NudC domain containing 3 (Nudcd3) in Rattus norvegicus

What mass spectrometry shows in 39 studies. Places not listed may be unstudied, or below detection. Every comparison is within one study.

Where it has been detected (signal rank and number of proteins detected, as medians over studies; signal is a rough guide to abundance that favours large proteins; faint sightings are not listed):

* visual cortex | #680 of 1900 (1 study)
* cultured neuronal cells | #1600 of 6300 (1 study)
* hippocampus | #1400 of 5200 (6 studies, 1200 to 2600)
* R28 cells | #1300 of 4200 (1 study)
* PC12 cells | #1400 of 3900 (1 study)
* INS-1E cells | #2800 of 10000 (1 study)
* lung | #2600 of 7600 (2 studies, 2100 to 3200)
* cardiomyocytes | #2100 of 4700 (2 studies, 1800 to 2400)
* brain | #1700 of 3300 (3 studies, 1600 to 2300)
* heart left ventricle | #1800 of 3400 (1 study)
* frontal cortex | #2300 of 5800 (2 studies, 2100 to 2500)
* cerebellum molecular layer | #2200 of 5100 (1 study)
* spermatids | #2100 of 4200 (1 study)
* cerebellar white matter | #2200 of 4900 (1 study)
* astrocytes | #1900 of 3700 (1 study)
* bone marrow mesenchymal stromal cells | #2800 of 7300 (1 study)
* left ventricle | #2500 of 5400 (1 study)
* right atrium | #2600 of 5700 (1 study)
* testis | #2600 of 5600 (1 study)
* left atrium | #2600 of 5600 (1 study)
* primitive heart tube | #3000 of 7100 (1 study)
* heart primordium | #3000 of 7200 (1 study)
* neurointermediate lobe of pituitary | #3200 of 7400 (2 studies, 1800 to 4500)
* spinal cord | #3000 of 6700 (2 studies, 2800 to 3300)
* spermatocytes | #2500 of 4300 (1 study)
* NR8383 cells | #2900 of 6000 (1 study)
* right ventricle | #2800 of 5300 (1 study)
* heart | #2800 of 4600 (5 studies, 2400 to 3600)
* kidney tubules | #3500 of 5900 (1 study)
* submandibular gland | #3100 of 4700 (1 study)

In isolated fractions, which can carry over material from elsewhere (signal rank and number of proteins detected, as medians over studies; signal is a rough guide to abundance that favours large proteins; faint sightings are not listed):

* INS-1E cells, cytoplasm | #1400 of 6800 (1 study)

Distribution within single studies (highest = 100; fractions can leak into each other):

* fractions of INS-1E cells: cytoplasm 100, whole 34, nucleus 5, membranes 2

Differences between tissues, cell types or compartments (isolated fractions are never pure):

* cytoplasm vs total lysate [Rattus norvegicus INS-1E cells]: 2.2x higher (n=3)
* membrane fraction vs total lysate [Rattus norvegicus INS-1E cells]: 17x lower (n=3)
* nucleus vs total lysate [Rattus norvegicus INS-1E cells]: 6.5x lower (n=3)
* testis vs kidney [Rattus norvegicus]: 2.6x higher (n=4)